PC 18:0_18:4

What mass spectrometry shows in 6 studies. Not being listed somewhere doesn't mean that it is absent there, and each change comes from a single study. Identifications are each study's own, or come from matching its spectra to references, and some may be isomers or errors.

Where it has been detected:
* blood plasma (Homo sapiens): 2 studies
* 17CM98 cells (Canis lupus familiaris): 1 study
* Abram cells (Canis lupus familiaris): 1 study
* Bliley cells (Canis lupus familiaris): 1 study
* C2 cells (Canis lupus familiaris): 1 study
* CML10C2 cells (Canis lupus familiaris): 1 study
* CML6M cells (Canis lupus familiaris): 1 study
* CMT12 cells (Canis lupus familiaris): 1 study
* CMT27 cells (Canis lupus familiaris): 1 study
* CTAC cells (Canis lupus familiaris): 1 study
* Cindy-HSA cells (Canis lupus familiaris): 1 study
* D17 cells (Canis lupus familiaris): 1 study
* DH82 cells (Canis lupus familiaris): 1 study
* Den-HSA cells (Canis lupus familiaris): 1 study
* Gracie cells (Canis lupus familiaris): 1 study
* HMPOS cells (Canis lupus familiaris): 1 study
* Jones cells (Canis lupus familiaris): 1 study
* Kinsey cells (Canis lupus familiaris): 1 study
* McKinley cells (Canis lupus familiaris): 1 study
* Moresco cells (Canis lupus familiaris): 1 study
* Nike cells (Canis lupus familiaris): 1 study
* OS24 cells (Canis lupus familiaris): 1 study
* OSA8 cells (Canis lupus familiaris): 1 study
* PARKS cells (Canis lupus familiaris): 1 study
* SB cells (Canis lupus familiaris): 1 study
* STSA-1 cells (Canis lupus familiaris): 1 study
* Tyler1 cells (Canis lupus familiaris): 1 study
* Tyler2 cells (Canis lupus familiaris): 1 study
* Yamane cells (Canis lupus familiaris): 1 study
* MCF-7 cells (Homo sapiens): 1 study
* A549 cells (Homo sapiens): 1 study
* white adipose tissue (Myotis lucifugus): 1 study

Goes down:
* blood plasma of adult human donors; diabetic kidney disease vs healthy control: 2.2× (n=15)